## His-Tyr

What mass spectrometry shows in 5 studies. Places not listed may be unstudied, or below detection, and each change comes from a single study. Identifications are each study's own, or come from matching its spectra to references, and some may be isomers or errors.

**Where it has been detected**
cultured cells (Eggerthella lenta) | 1 study
cultured cells (Fusobacterium nucleatum) | 1 study
jejunum lumen (Homo sapiens) | 1 study
A549 cells (Homo sapiens) | 1 study
A549 cells (Homo sapiens with Rickettsia parkeri) | 1 study
cecal contents (Mus musculus) | 1 study
cecal contents (Mus musculus with Eggerthella lenta) | 1 study
large intestine contents (Mus musculus) | 1 study
large intestine contents (Mus musculus with Eggerthella lenta) | 1 study
small intestine contents (Mus musculus) | 1 study
small intestine contents (Mus musculus with Eggerthella lenta) | 1 study
small intestine lumen (microbial community with Homo sapiens) | 1 study
stool (microbial community with Homo sapiens) | 1 study

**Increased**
anaerobic liquid cultures of Eggerthella lenta (cells and medium); 48 h vs 6 h of growth in Mega-R medium: 1.8x (n=3)
anaerobic liquid cultures of Fusobacterium nucleatum (cells and medium); 48 h vs 6 h of growth in Gifu medium: 3.7x (n=3)